**LOC100158003 (Tubulin alpha chain), Sus scrofa [F1SR80]**

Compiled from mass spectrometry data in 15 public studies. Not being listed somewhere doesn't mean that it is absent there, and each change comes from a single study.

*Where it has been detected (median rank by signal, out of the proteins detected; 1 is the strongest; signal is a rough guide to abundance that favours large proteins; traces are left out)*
• pancreas	#64 of 6000 (1 study)
• jejunum (Sus scrofa domesticus with Porcine epidemic diarrhea virus)	#110 of 1300 (1 study)
• jejunum	#130 of 1300 (1 study)
• lung upper lobe	#240 of 2900 (1 study)
• lung lower lobe	#280 of 3200 (1 study)
• airway leukocytes	#260 of 2400 (1 study)
• breast	#360 of 2200 (1 study)
• kidney	#490 of 3300 (1 study)
• endometrium	#640 of 5100 (1 study)
• anterior pituitary cells	#2800 of 6400 (1 study)
• granulosa cells	#2100 of 3700 (2 studies, 1400 to 2900)

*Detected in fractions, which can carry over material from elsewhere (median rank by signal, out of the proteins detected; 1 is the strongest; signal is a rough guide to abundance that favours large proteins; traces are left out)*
• small intestine, decellularized extracellular matrix	#15 of 730 (1 study)
• liver, microsomes	#26 of 1800 (1 study)
• liver, microsomes	#37 of 1600 (1 study)
• heart, extracellular matrix	#27 of 530 (1 study)
• adrenal cortex, extracellular matrix	#12 of 66 (1 study)
• kidney, cytosol	#61 of 1600 (1 study)
• breast, decellularized extracellular matrix	#56 of 1300 (1 study)
• stomach, decellularized extracellular matrix	#150 of 660 (1 study)
• liver, cytosol	#280 of 1300 (1 study)